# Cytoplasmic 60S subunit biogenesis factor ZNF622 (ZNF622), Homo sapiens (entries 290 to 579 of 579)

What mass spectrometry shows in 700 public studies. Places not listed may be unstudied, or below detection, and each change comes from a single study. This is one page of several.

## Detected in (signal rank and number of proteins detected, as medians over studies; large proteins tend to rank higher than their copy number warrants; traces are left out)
- BJ-5ta cells	no. 3200 of 6400 (1 study)
- lymphoma cell lines	no. 3800 of 9100 (1 study)
- A549 cells (Homo sapiens with Human adenovirus C serotype 5)	no. 3000 of 5600 (1 study)
- DU145 cells	no. 3200 of 6200 (2 studies, 2800 to 3500)
- Calu-3 cells	no. 3500 of 7400 (2 studies, 3000 to 3900)
- ChiPS4 cells	no. 2500 of 3900 (1 study)
- SK-N-BE(2)-C cells	no. 2800 of 4700 (1 study)
- MOLM-13 cells	no. 3500 of 7600 (2 studies, 3200 to 3900)
- HPAF-II cells	no. 2800 of 4900 (1 study)
- UT-7 cells	no. 3100 of 5900 (1 study)
- SD-1 cells	no. 3100 of 5700 (1 study)
- colon goblet cells	no. 3300 of 6800 (1 study)
- primary hepatocytes	no. 3000 of 5400 (2 studies, 2800 to 3200)
- glioma stem cells	no. 3800 of 8500 (2 studies, 3700 to 3900)
- keratinocytes	no. 2800 of 4600 (2 studies, 2300 to 3200)
- peripheral blood AML blasts	no. 3000 of 5500 (1 study)
- LX-2 cells	no. 3500 of 7300 (2 studies, 2600 to 4400)
- mobilized peripheral blood CD34+ cells	no. 3700 of 8300 (1 study)
- iPSC-derived endothelial cells	no. 3400 of 6700 (1 study)
- BT-20 cells	no. 3700 of 8100 (1 study)
- 22Rv1 cells	no. 3000 of 5200 (7 studies, 1200 to 3600)
- intermediate monocytes	no. 2600 of 4100 (1 study)
- pericytes	no. 3300 of 6500 (1 study)
- leukemic stem/progenitor cells	no. 3700 of 7800 (1 study)
- blood outgrowth endothelial cells	no. 3800 of 8300 (1 study)
- cardiac fibroblasts	no. 2600 of 3900 (1 study)
- THP-1 cells (Homo sapiens with Semliki Forest virus)	no. 2900 of 4900 (1 study)
- proximal tubular epithelial cells	no. 3300 of 6400 (1 study)
- A549-ACE2 cells (Homo sapiens with Severe acute respiratory syndrome-related coronavirus)	no. 2900 of 4800 (1 study)
- EOL-1 cells	no. 3200 of 5900 (1 study)
- H441 cells	no. 3700 of 7700 (2 studies, 2900 to 4500)
- A2780 cells	no. 3300 of 6100 (4 studies, 1300 to 3700)
- EA.hy926 cells	no. 3700 of 7900 (2 studies, 3300 to 4200)
- kidney endothelial cells	no. 3900 of 8500 (1 study)
- organotypic epidermis	no. 3500 of 6700 (1 study)
- fibroblasts (Homo sapiens with Murine respirovirus)	no. 3600 of 7300 (1 study)
- brain endothelial cells	no. 3900 of 8500 (1 study)
- aortic endothelial cells	no. 3900 of 8600 (1 study)
- cardiac endothelial cells	no. 3900 of 8400 (1 study)
- peripheral blood leukemia cells	no. 3200 of 5600 (3 studies, 3000 to 3300)
- lung adenocarcinoma cells	no. 3600 of 7100 (2 studies, 1700 to 5500)
- ES-2 cells	no. 3000 of 4800 (1 study)
- SK-N-BE(2) cells (Homo sapiens with Human alphaherpesvirus 3)	no. 3200 of 5600 (1 study)
- pericytes (Homo sapiens with Human immunodeficiency virus 1 with Severe acute respiratory syndrome coronavirus 2)	no. 3500 of 6500 (1 study)
- RCC4 cells	no. 3400 of 6300 (1 study)
- memory T cells	no. 3200 of 5500 (1 study)
- rectal cancer	no. 2700 of 4000 (1 study)
- RPTEC/TERT1 cells	no. 2700 of 4000 (1 study)
- Huh7 cells	no. 3800 of 7600 (7 studies, 1900 to 4700)
- OVCAR-8 cells	no. 3400 of 6300 (2 studies, 2800 to 4100)
- pancreas	no. 3400 of 6200 (3 studies, 810 to 4300)
- cultured cancer cells	no. 4000 of 8300 (1 study)
- Burkitt lymphoma tumor	no. 3000 of 4900 (1 study)
- MKL-1 cells (Homo sapiens with Merkel cell polyomavirus)	no. 2700 of 3900 (1 study)
- lung	no. 4300 of 9800 (2 studies, 4100 to 4500)
- RS4;11 cells	no. 3300 of 5800 (1 study)
- lung endothelial cells	no. 4100 of 8500 (1 study)
- pericytes (Homo sapiens with Severe acute respiratory syndrome coronavirus 2)	no. 3500 of 6500 (1 study)
- blastocyst	no. 3300 of 5800 (1 study)
- AGS cells	no. 3200 of 5300 (3 studies, 2400 to 3700)
- dermal lymphatic endothelial cells	no. 3000 of 4600 (1 study)
- breast	no. 3400 of 5900 (1 study)
- iPSC-derived dopaminergic neurons	no. 4100 of 8800 (1 study)
- acute myeloid leukemia cells	no. 2900 of 4300 (1 study)
- IGROV1 cells	no. 3200 of 5200 (1 study)
- BT40 cells	no. 3000 of 4600 (1 study)
- HUVEC	no. 3900 of 7500 (4 studies, 2900 to 4200)
- AC16 cells	no. 3600 of 6500 (2 studies, 3400 to 3800)
- A549-ACE2 cells (Homo sapiens with Severe acute respiratory syndrome coronavirus 2)	no. 3200 of 5200 (3 studies, 2800 to 3200)
- NB4 cells	no. 3500 of 6000 (1 study)
- articular chondrocytes	no. 3800 of 7200 (1 study)
- A549-ACE2 cells	no. 3300 of 5100 (3 studies, 2300 to 3500)
- Ewing sarcoma xenograft tumors (Homo sapiens with Mus musculus)	no. 3400 of 5600 (1 study)
- BE(2)-C cells	no. 3900 of 7400 (1 study)
- Ewing sarcoma cells	no. 3900 of 7300 (1 study)
- iPSC-derived astrocytes	no. 3800 of 6900 (3 studies, 2400 to 4100)
- SK-OV-3 cells	no. 3200 of 4900 (1 study)
- breast tumor	no. 3800 of 6700 (1 study)
- lentoid bodies	no. 4300 of 8700 (1 study)
- tumor pericytes	no. 3400 of 5600 (1 study)
- ovarian tumor	no. 4200 of 8100 (2 studies, 4000 to 4300)
- A549-hACE2 cells (Homo sapiens with Severe acute respiratory syndrome coronavirus 2)	no. 3800 of 6700 (1 study)
- T2 cells	no. 3200 of 4700 (1 study)
- dermal fibroblasts	no. 3700 of 6200 (4 studies, 3000 to 5400)
- A549-hACE2 cells	no. 3800 of 6700 (1 study)
- CD4+ T cells	no. 4100 of 7700 (2 studies)
- medulloblastoma tumor	no. 4200 of 8300 (1 study)
- cholangiocytes	no. 4100 of 7500 (1 study)
- pleura	no. 3500 of 5500 (1 study)
- COR-L24 cells	no. 4300 of 8500 (1 study)
- liver metastasis	no. 3900 of 7000 (1 study)
- hESC-derived organoids	no. 4000 of 7200 (1 study)
- PNT1A cells	no. 3400 of 5300 (1 study)
- liver spheroids	no. 3600 of 5900 (1 study)
- SK-N-BE(2) cells	no. 3800 of 6600 (2 studies, 3700 to 3900)
- iPSC-derived macrophages	no. 4500 of 9100 (1 study)
- A673 cells	no. 3600 of 5900 (2 studies, 3400 to 3900)
- CD4+CCR6- T cells	no. 3400 of 5000 (1 study)
- H4 cells	no. 3500 of 5100 (1 study)
- SKM-1 cells	no. 3700 of 6000 (1 study)
- neural progenitor cells	no. 4200 of 7500 (2 studies, 3900 to 4500)
- cerebral organoids	no. 4100 of 7200 (2 studies, 3800 to 4400)
- TT cells	no. 4400 of 8100 (1 study)
- IMR-90 cells	no. 4200 of 7500 (1 study)
- Mast97 cells	no. 4600 of 8700 (1 study)
- colorectal adenoma	no. 3900 of 6300 (2 studies, 3000 to 4800)
- glioblastoma cells	no. 4600 of 8700 (2 studies, 3600 to 5600)
- VCaP cells	no. 4200 of 7100 (1 study)
- transplanted colon organoids	no. 4100 of 6700 (1 study)
- PSN1 cells	no. 4800 of 8900 (1 study)
- retinal pigment epithelium	no. 4300 of 7100 (1 study)
- intestinal organoid monolayers (Homo sapiens with microbial community)	no. 4000 of 6300 (1 study)
- Mono-Mac-6 cells	no. 3900 of 6000 (1 study)
- SET-2 cells	no. 3900 of 5900 (1 study)
- peripheral blood mononuclear cells	no. 4000 of 6300 (3 studies, 2600 to 4200)
- KG-1a cells	no. 4000 of 6000 (1 study)
- medulloblastoma	no. 4500 of 7700 (2 studies, 4200 to 4900)
- D283 Med cells	no. 5100 of 9600 (1 study)
- NCI-H660 cells	no. 5200 of 9500 (1 study)
- T-ALL cells	no. 4700 of 7500 (1 study)
- kidney	no. 4400 of 6400 (1 study)
- microglia	no. 4700 of 7200 (1 study)
- prefrontal cortex	no. 5100 of 8500 (1 study)
- iPSC-derived midbrain progenitor cells	no. 4600 of 6700 (1 study)
- iPSC-derived cardiac cells	no. 4600 of 6800 (1 study)
- skin organoid epidermis	no. 4800 of 7100 (1 study)
- Huh7 cells (Homo sapiens with MERS coronavirus)	no. 4800 of 6900 (1 study)
- induced neurons	no. 5200 of 7600 (3 studies, 2600 to 5400)

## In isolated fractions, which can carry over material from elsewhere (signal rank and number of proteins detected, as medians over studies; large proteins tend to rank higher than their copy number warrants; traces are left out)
- mammary epithelial cells, ribosomes	no. 100 of 880 (1 study)
- fibroblasts, ribosomes	no. 120 of 400 (1 study)
- HEK293 cells, polysome fractions 9-10	no. 350 of 2900 (1 study)
- HEK293 cells, polysome fractions 11-20	no. 360 of 2300 (1 study)
- K562 cells, NP-40-soluble fraction	no. 1100 of 5400 (1 study)
- AMO-1 cells, cell surface	no. 880 of 3300 (2 studies, 820 to 940)

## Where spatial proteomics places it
- nucleosol	HCC827 cells, MCF7 cells, NCI-H322 cells
- nucleus	NCI-H1975 cells, NCI-H727 cells, CFBE41o- cells

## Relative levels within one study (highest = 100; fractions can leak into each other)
- pleura cancer cell lines 100, skin cancer cell lines 80, kidney cancer cell lines 78, autonomic ganglia cancer cell lines 77, down to biliary tract cancer cell lines 45
- MDA-MB-231 cells 100, BT-549 cells 72, MDA-MB-468 cells 68, HCC1937 cells 66, down to MDA-MB-453 cells 44
- SIG-M5 cells 100, OCI-AML3 cells 84, PL-21 cells 79, PLB-985 cells 71, down to ME-1 cells 18
- G-361 cells 100, A375 cells 82, SK-MEL-3 cells 77, SK-MEL-1 cells 64, down to RPMI-7951 cells 29
- KYSE-270 cells 100, SU.86.86 cells 65, COR-L24 cells 40, TT cells 35
- HCT116 cells 100, U2OS cells 56, HEK293T cells 49, RPE1 cells 41
- HuH-6 cells 100, SNU-387 cells 84, Hep3B cells 80, HepG2 cells 79, down to Huh7 cells 42
- SK-MEL-147 cells 100, SK-MEL-2 cells 95, K562 cells 95, NCI-H2030 cells 84, down to MCF7 cells 36
- AsPC-1 cells 100, SW1990 cells 80, HPAC cells 69, PANC-1 cells 63, down to Panc 10.05 cells 24
- K562 cells 100, HepG2 cells 74, RKO cells 41, LNCaP cells 39, down to A549 cells 11
- Huh-6 cells 100, SNU-387 cells 83, PH5CM-LTb1 cells 82, Hep3B cells 80, down to Huh7 cells 42
- OVSAHO cells 100, NIH:OVCAR-3 cells 75, JHOC-5 cells 62, ES-2 cells 49, down to KURAMOCHI cells 28
- fractions of HEK293T cells: whole 100, microsomes 72, REEP5-positive ER membrane vesicles 52
- fractions of HEK293T cells: whole 100, microsomes 71, SEC61b-positive ER membrane vesicles 49

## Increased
- human A375 melanoma cells | auranofin vs untreated control | 1.6× (n=3)
- human A549 cells | NS1 G184R vs NS1 G184 virus (S103/I106 background) | 2.4× (n=6)
- human A549 cells | NS1 G184R vs NS1 G184 virus (F103/M106 background) | 2.5× (n=6)
- human A549 cells | NS1 G184R vs NS1 G184 virus (dsRNA-binding mutant, F103/M106 background) | 2.6× (n=6)
- adrenal gland tissue from children | adrenocortical tumour vs normal adrenal tissue | 1.8× (n=32)
- primary B cells isolated from human peripheral blood and cultured | EBV infection (2 days) vs uninfected | 1.5× (n=3)
- primary B cells isolated from human peripheral blood and cultured | EBV infection (4 days) vs uninfected | 1.5× (n=3)
- primary B cells isolated from human peripheral blood and cultured | EBV infection (7 days) vs uninfected | 1.5× (n=3)
- primary B cells isolated from human peripheral blood and cultured | EBV infection (14 days) vs uninfected | 1.4× (n=3)
- primary B cells isolated from human peripheral blood and cultured | EBV infection (28 days) vs uninfected | 1.3× (n=3)
- human BT-549 breast cancer cells vs human MCF-10A breast epithelial cells | BT-549 triple-negative breast cancer cells vs non-tumorigenic MCF-10A cells | 1.7× (n=9)
- human BxPC-3 pancreatic ductal adenocarcinoma cells | RS-35d (20 µM, 24 h) vs DMSO vehicle | 1.9× (n=3)
- human Calu-3 cells | SARS-CoV-2 infection (24 h) vs mock | 1.4× (n=3)
- human Calu-3 lung adenocarcinoma cells | alpha variant SARS-CoV-2 (7 days) vs not infected | 1.3× (n=3)
- cultured human cells | covalent PIN1 inhibitor CL41 vs DMSO | 1.3× (n=2)
- patient-derived GNS166 glioma stem cells cultured as adherent neural stem cell cultures | 5 µM FRB44 vs untreated | 1.6× (n=4)
- patient-derived GNS166 glioma stem cells cultured as adherent neural stem cell cultures | 5 µM FRB56 vs untreated | 1.8× (n=4)
- human HAP1 cells | IFNα2a vs untreated, in USP18 knockout | quantified only in KO + IFN (n=3)
- human FreeStyle 293-F (HEK293) suspension cells | AAV5 triple transfection (72 h) vs mock transfection | 3.2× (n=3)
- human HEK293 wild-type cells | hypoxia (1% O2, 1 week) vs normoxia (21% O2) | 3.2× (n=3)
- human HFFF-TERT telomerase-immortalised foreskin fibroblasts | MVA infection with cytosine arabinoside (18 h) vs mock-infected | 1.7× (n=2)
- human HT-1080 fibrosarcoma cells | elesclomol with CuCl2 vs vehicle (DMSO) | 1.3× (n=3)
- human HT-29 colorectal adenocarcinoma cells | 25 µM mitragynine (24 h) vs DMSO vehicle | 1.6× (n=5)
- human HT-29 colorectal adenocarcinoma cells | 50 µM mitragynine (24 h) vs DMSO vehicle | 1.7× (n=5)
- human Huh7.5 hepatoma cells transduced with lentivirus | dengue virus 2 infection vs mock, in empty-vector control cells | 2.4× (n=5)
- human induced pluripotent stem cells 201B7 vs human dermal fibroblasts HDF1388 in culture | iPSC 201B7 vs parental dermal fibroblasts | 1.6× (n=3)
- human Ff-I01 iPSCs differentiated into hepatocyte-like cells in 2D culture | day 4 of differentiation vs day 0 iPSCs | 1.6× (n=2)
- human JeKo-1 mantle cell lymphoma cells with CRISPR activation | CTL019 CAR-T cells (3 days) vs no CAR-T cells, non-targeting control | 1.7× (n=3)
- human K562 cells | 10-fold excess cysteine vs complete medium (24 h) | 1.8× (n=4)
- liver tissue from patients with hepatocellular carcinoma | hepatocellular carcinoma tumor vs adjacent non-tumor tissue | 2.8× (n=124)
- lung tissue of non-small cell lung cancer patients | lung tumor vs normal tumor-adjacent tissue | 1.5× (n=25)
- serum-free culture medium of human MDA-MB-231 breast cancer cells | palbociclib (7 days) vs DMSO | 1.4× (n=3)
- human MDA-MB-231 triple-negative breast cancer cells | TR-57 (150 nM, 48 h) vs DMSO vehicle | 1.5× (n=11)
- human MDA-MB-231 breast cancer cells vs human MCF-10A breast epithelial cells | MDA-MB-231 triple-negative breast cancer cells vs non-tumorigenic MCF-10A cells | 2.4× (n=9)
- chromatin-enriched fraction of human H9 naive pluripotent stem cells | DNMT3L knockout vs wild type | 1.8× (n=3)
- laser-microdissected cells from formalin-fixed prostate tissue of a patient with signet ring cell carcinoma | signet ring carcinoma cells vs non-cancerous epithelial cells | 2× (n=3)
- human induced pluripotent stem cell-derived retinal pigment epithelium monolayers | 12 h after enzymatic dissociation vs undissociated monolayer | 1.7× (n=3)
- human induced pluripotent stem cell-derived retinal pigment epithelium monolayers | 48 h after enzymatic dissociation vs undissociated monolayer | 1.8× (n=3)
- in vitro differentiated human SGBS adipocytes | 10 µM TBBPA vs DMSO (8 days) | 1.8× (n=4)
- human SKBR3 cells | 10-fold excess cysteine vs complete medium (24 h) | 1.7× (n=3)
- human SK-N-BE2 neuroblastoma cells | VZV infection (48 h) vs uninfected | 1.6× (n=12)
- human SW620 colorectal adenocarcinoma cells | Pladienolide B (1.5 nM, 48 h) vs untreated | 1.6× (n=3)
- in vitro stimulated primary human T cells | chronic vs acute stimulation at day 8 | 1.7× (n=3)
- formalin-fixed paraffin-embedded testis biopsies from men with azoospermia | Sertoli cell only syndrome vs obstructive azoospermia with normal spermatogenesis | 3.7× (n=9)
- human U1 promonocytic cells latently infected with HIV-1 | prostratin vs untreated | 1.3× (n=3)
- human U251 glioblastoma cells under continuous temozolomide treatment | temozolomide for 6 days vs untreated | 1.5× (n=5)
- primary human umbilical vein endothelial cells (HUVEC) | 1 mM glyoxal (48 h) vs untreated | 1.6× (n=4)
- human VL-17A cells (HepG2 derivative overexpressing alcohol dehydrogenase and CYP2E1) | 100 mM ethanol for 48 h vs untreated | 1.6× (n=5)
- human WERI-RB1 retinoblastoma cells | etoposide-resistant WERI-ETOR vs parental WERI-RB1 | 2× (n=5)

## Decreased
- human 22Rv1 prostate cancer cells vs human RWPE-1 benign prostate epithelial cells | 22Rv1 prostate cancer cells vs benign RWPE-1 cells, both in MEM | 2× (n=3)
- human A549 lung adenocarcinoma cells pre-treated with interferon alpha | RTCB knockout vs non-targeting control, both pre-treated with interferon alpha | 1.5× (n=4)
- human ASC/TERT1 adipose-derived mesenchymal stem cells carrying an empty vector | osteogenic induction for 14 days vs growth medium (day 0), mock control cells | 2.1× (n=3)
- human ASC/TERT1 adipose-derived mesenchymal stem cells carrying a control shRNA vector | osteogenic induction for 14 days vs growth medium (day 0), control shRNA cells | 1.7× (n=3)
- human cerebral organoids derived from stem cells | day 25 vs day 0 of differentiation | 1.5× (n=4)
- human cerebral organoids derived from stem cells | day 43 vs day 0 of differentiation | 1.5× (n=4)
- human cerebral organoids derived from stem cells | day 70 vs day 0 of differentiation | 1.7× (n=4)
- human cerebral organoids derived from stem cells | day 120 vs day 0 of differentiation | 1.5× (n=4)
- 10-week cortical organoids differentiated from human induced pluripotent stem cells vs human induced pluripotent stem cells (UCLiOO017-A-1 line) | cortical organoids (IDMA medium) vs undifferentiated iPSCs | 8.6× (n=3)
- 10-week cortical organoids differentiated from human induced pluripotent stem cells vs human induced pluripotent stem cells (UCLiOO017-A-1 line) | cortical organoids (BrainPhys medium) vs undifferentiated iPSCs | 12× (n=3)
- normal human dermal fibroblasts cultured in vitro | conversion into adipocyte-like cells vs non-converted fibroblasts | 5.5× (n=6)
- embryoid bodies differentiated from human hi12 iPSCs vs human hi12 induced pluripotent stem cells | embryoid bodies vs iPSCs | 1.3× (n=3)
- embryoid bodies differentiated from human H9 embryonic stem cells vs human H9 embryonic stem cells | embryoid body differentiation vs undifferentiated stem cells | 1.5× (n=3)
- human HEK293 cells grown on galactose medium | HA-tagged Orf9b expression vs mock, in TOM70 knockdown cells | quantified only in KD mock (n=4)
- induced hepatocytes differentiated from human iPSCs in culture vs human induced pluripotent stem cells | induced hepatocytes vs iPSCs, both control | 1.5× (n=5)
- human hiPSC-derived Ngn2-induced neurons vs human hiPSCs | Ngn2-induced neurons (18 days) vs hiPSCs | 2.2× (n=2)
- H9 human embryonic stem cells differentiating into induced neurons by NGN2 induction | day 1 vs day 0 of neuronal differentiation | 1.5× (n=2)
- H9 human embryonic stem cells differentiating into induced neurons by NGN2 induction | day 2 vs day 0 of neuronal differentiation | 2× (n=2)
- H9 human embryonic stem cells differentiating into induced neurons by NGN2 induction | day 4 vs day 0 of neuronal differentiation | 2.4× (n=2)
- H9 human embryonic stem cells differentiating into induced neurons by NGN2 induction | day 6 vs day 0 of neuronal differentiation | 2.8× (n=2); this study has 3 more such comparisons
- human iPSC-derived NGN2-induced glial-free excitatory neurons (igNeurons) differentiated from iPSCs | 9 days of differentiation vs undifferentiated iPSCs | quantified only in iPSC day 0 (n=3)
- human iPSC-derived NGN2-induced glial-free excitatory neurons (igNeurons) differentiated from iPSCs | day 40 neurons vs undifferentiated iPSCs | quantified only in iPSC day 0 (n=3)
- human iPSC-derived cells carrying doxycycline-inducible NGN2, cultured feeder-free | day 7 of neuronal induction vs undifferentiated iPSCs | 2.7× (n=3)
- human iPSC-derived cells carrying doxycycline-inducible NGN2, cultured feeder-free | day 14 of neuronal induction vs undifferentiated iPSCs | 2.7× (n=3)
- human iPSC-derived cardiomyocytes | day 60 vs day 5 of maturation, wild type | 21× (n=3)
- human iPSC-derived cardiomyocytes | day 60 vs day 5 of maturation, cTnC D65A mutant | 27× (n=3)
- human KOLF2.1J iPSCs differentiated into neurons in culture | day 3 of neuronal differentiation vs undifferentiated iPSCs | 1.8× (n=5)
- human KOLF2.1J iPSCs differentiated into neurons in culture | day 7 of neuronal differentiation vs undifferentiated iPSCs | 3.5× (n=5)
- human KOLF2.1J iPSCs differentiated into neurons in culture | day 10 of neuronal differentiation vs undifferentiated iPSCs | 3.9× (n=5)
- human KOLF2.1J iPSCs differentiated into neurons in culture | day 14 of neuronal differentiation vs undifferentiated iPSCs | 3.2× (n=5); this study has 2 more such comparisons
- human NGN3-inducible iPSC-derived neurons (NGN3m line) differentiated in culture | day 5 vs day 0 of doxycycline-induced NGN3 differentiation | 2.9× (n=3)
- human NGN3-inducible iPSC-derived neurons (NGN3m line) differentiated in culture | day 5 vs day 3 of doxycycline-induced NGN3 differentiation | 2× (n=3)
- human Ff-I01 iPSCs differentiated into hepatocyte-like cells in 2D culture | day 13 of differentiation vs day 0 iPSCs | 1.6× (n=3)
- human Ff-I01 iPSCs differentiated into hepatocyte-like cells in 2D culture | day 17 of differentiation vs day 0 iPSCs | 1.7× (n=2)
- human LUHMES cells differentiated towards neurons in culture | day 15 of differentiation vs day 0, wild type | 2.8× (n=3)
- Mel-167 circulating melanoma tumor cell line with doxycycline-inducible CTTN shRNA | doxycycline-induced CTTN knockdown vs uninduced | 1.6× (n=3)
- human PaTu-8902 pancreatic cancer cells | 500 nM brequinar (7 days) vs DMSO | 1.6× (n=3)
- human PaTu-8902 pancreatic cancer cells | 5 uM brequinar (7 days) vs DMSO | 1.6× (n=3)
- human PC3 prostate cancer cells vs human RWPE-1 benign prostate epithelial cells | PC3 prostate cancer cells vs benign RWPE-1 cells, both in MEM | 1.5× (n=3)
- human ReNcell neural stem cells differentiated into neurons | day 3 vs day 0 of neuronal induction, 2D culture | 1.6× (n=2)
- human ReNcell neural stem cells differentiated into neurons | day 8 vs day 0 of neuronal induction, 2D culture | 2.4× (n=2)
- human ReNcell neural stem cells differentiated into neurons | day 18 vs day 0 of neuronal induction, 2D culture | 2.2× (n=2)
- human ReNcell neural stem cells differentiated into neurons | day 3 vs day 0 of neuronal induction, 3D culture | 1.6× (n=2); this study has 2 more such comparisons
- human SH-SY5Y neuroblastoma cells | differentiated vs undifferentiated, wild type | 2.2× (n=3)
- human SH-SY5Y neuroblastoma cells | FT671 vs DMSO, undifferentiated | 1.5× (n=3)
- human U-2 OS osteosarcoma cells | 32 °C vs 37 °C in non-silencing control cells | 1.8× (n=4)
- human U-2 OS osteosarcoma cells | 32 °C vs 37 °C in CPSF6 knockdown cells | 1.7× (n=4)

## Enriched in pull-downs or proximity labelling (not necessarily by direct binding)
- His-tag pull-downs from cultured human cells | His-VAPA pull-down vs His-GFP alone | 5.1× (n=4)
- BioID streptavidin pull-downs of BirA*-GR from human Flp-In T-REx 293 cells vs streptavidin pull-downs of BirA* control from human Flp-In T-REx 293 cells | BirA*-GR pull-down vs BirA* alone, both with dexamethasone | 3.9× (n=2)
- UV-crosslinked human HCT116 cells, RNA-crosslinked proteins released by targeted RNase H digestion | RNase H digestion of 28S rRNA vs no RNase H | 2.1× (n=5)
- UV-crosslinked human HCT116 cells, RNA-crosslinked proteins released by targeted RNase H digestion | RNase H digestion of full-length 45S rRNA vs no RNase H | 3.4× (n=4)
- BirA*-FLAG bait BioID streptavidin pull-downs from human Flp-In T-REx 293 cells | Kir2.1 Δ314-315 mutant BioID vs transmembrane control BioID | 15× (n=3)
- anti-GFP pull-downs from human HEK293 cells expressing ZCCHC4-GFP vs anti-GFP pull-downs from human HEK293 cells expressing GFP | ZCCHC4-GFP pull-down vs GFP alone | quantified only in ZCCHC4-GFP (n=6)
- StrepTactin pull-downs from human HEK293 Flp-In T-REx cells | wild-type FUBI-eS30-StHA pull-down vs HASt-GFP pull-down | quantified only in FUBI-eS30 WT (n=3)
- StrepTactin pull-downs from human HEK293 Flp-In T-REx cells | G73,74A FUBI-eS30-StHA pull-down vs HASt-GFP pull-down | quantified only in G73,74A mutant (n=3)
- StrepTactin pull-downs from human HEK293 Flp-In T-REx cells | G74V FUBI-eS30-StHA pull-down vs HASt-GFP pull-down | quantified only in G74V mutant (n=3)
- anti-FLAG pull-downs from human HEK293 cells stably expressing FLAG-HA-tagged proteins | KAT6A wild-type pull-down vs GFP alone | quantified only in KAT6A wild-type (n=2)
- streptavidin pull-downs from human HEK293 cells | EHMT2-BirA*Flag pull-down vs BirA*Flag alone | 4× (n=3)
- streptavidin pull-downs of biotinylated proteins from human HEK293 Flp-In cells expressing TurboID-RNF10 vs streptavidin pull-downs of biotinylated proteins from human HEK293 Flp-In cells expressing TurboID-eGFP | TurboID-RNF10 (24 h) pull-down vs TurboID-eGFP (6 h induction) pull-down | 2.8× (n=3)
- streptavidin pull-downs of APEX2-labelled proteins from human HEK293T cells expressing APEX2 fusion constructs | wild-type ZFP36L1-APEX2 pull-down vs GFP-APEX2 control | 2.1× (n=3)
- anti-FLAG pull-downs from human HEK293T cells transfected with N-terminal Strep-Flag-tagged constructs | CEP70 CC1-2 fragment pull-down vs RAF1 control pull-down | quantified only in CEP70 CC1-2 (n=6)
- BioID2 streptavidin pull-downs from human HEK293T cells | BioID2-LRRK2 pull-down vs BioID2 tag alone | 7.6× (n=9)
- anti-Flag pull-downs from human HEK293T cells | Flag-p62 pull-down vs empty vector pull-down | quantified only in Flag-p62 (n=3)
- anti-FLAG pull-downs from human HEK293T cells | RPL19-9xFLAG pull-down vs parental HEK293T pull-down | quantified only in RPL19 bait (n=4)
- anti-HA pull-downs from human HT29 colorectal cancer cells with doxycycline-induced transgene | POU5F1B-HA pull-down vs GFP control | 2.2× (n=3)
- immunoprecipitates from human JJN3 myeloma cells | anti-DCAF1 pull-down vs IgG pull-down, VPR08 (150)-treated cells | 2.2× (n=3)
- immunoprecipitates from human JJN3 myeloma cells | anti-DCAF1 pull-down vs IgG pull-down, VPR08 (300)-treated cells | 3.6× (n=3)
- streptavidin pull-downs with biotinylated monobodies from human K562 cell lysate | D-DAM21 pull-down vs L-DAM21 pull-down | 2.5× (n=3)

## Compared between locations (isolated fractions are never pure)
- Homo sapiens CD4+ T cells | nucleus vs cytosol, resting cells | 4.1× lower (n=3)
- Homo sapiens CD4+ T cells | membrane/organelle fraction vs cytosol, resting cells | 2.4× lower (n=3)
- human HEK293T cells expressing cleavable epitope-tagged REEP5 | microsomes vs cell lysate | 1.4× lower (n=3)
- human HEK293T cells expressing cleavable epitope-tagged SEC61b | microsomes vs cell lysate | 1.5× lower (n=3)
- Homo sapiens | hiPS cells vs HEK293 cells, both carrying inducible KRAB-dCas9 | 2.7× lower (n=3)
- Homo sapiens | KURAMOCHI vs OVSAHO cells | 3.5× lower (n=6)
- Homo sapiens | KURAMOCHI vs NIHOVCAR3 cells | 2.7× lower (n=6)
- extracellular vesicles from human MDA-MB-231 breast cancer cells | MoVes vs small EVs | 2.1× lower (n=3)
- Homo sapiens | ductal organoids vs exocrine tissue | 3.3× lower (n=2)
- Homo sapiens | islets vs exocrine tissue, non-pregnant | 2.2× lower (n=6)
- Homo sapiens | PC3 vs 22RV1 cells, both vehicle controls in full medium | 1.8× higher (n=2)

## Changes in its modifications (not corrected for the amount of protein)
- K188 acetylation (Q969S3): human JJN3 multiple myeloma cells | KANSL2 knockout vs wild type | 1.6× higher (n=4)
- S143 phosphorylation (Q969S3): human NCI-H358 lung cancer cells | MRTX1257 (24 h) vs DMSO | 1.8× lower (n=4)
- S143 phosphorylation (Q969S3): human MCF7 breast cancer cells | long-term estrogen-deprived (LTED) vs parental, both serum-starved and unstimulated | 8.3× lower (n=3)
- S143 phosphorylation (Q969S3): human MIA PaCa-2 pancreatic cancer cells | MRTX1257 (24 h) vs DMSO | 2.3× lower (n=4)
- S143 phosphorylation (Q969S3): human pancreatic ductal adenocarcinoma cells | copanlisib (24 h) vs vehicle control (24 h) | 2.5× lower (n=3)
- S143 phosphorylation (Q969S3): human pancreatic ductal adenocarcinoma cells | copanlisib plus subasumstat (24 h) vs vehicle control (24 h) | 2.1× lower (n=3)
- S143 phosphorylation (Q969S3): human RPE1 epithelial cells | DYRK1B-SFB overexpression (doxycycline, 36 h) vs DYRK1B control line | 2.3× lower (n=2)
- S143 phosphorylation (Q969S3): human RPE-1 retinal pigment epithelial cells | DYRK1A(WT)-SFB overexpression vs parental | 1.4× lower (n=4)
- S143 phosphorylation (Q969S3): human RPE-1 retinal pigment epithelial cells | kinase-dead DYRK1A(K188R)-SFB vs wild-type DYRK1A-SFB overexpression | 1.4× higher (n=4)
- S143 phosphorylation (Q969S3): human pluripotent stem cells differentiating into cerebral organoids | 4 days vs 0 min of differentiation | 1.9× lower (n=4)
- S143 phosphorylation (Q969S3): human pluripotent stem cells differentiating into cerebral organoids | 8 days vs 0 min of differentiation | 2.4× lower (n=4)
- S395 phosphorylation (Q969S3): human PANC-1 pancreatic carcinoma cells | vvDD-IL2 vaccinia virus infection vs mock | 1.9× higher (n=4)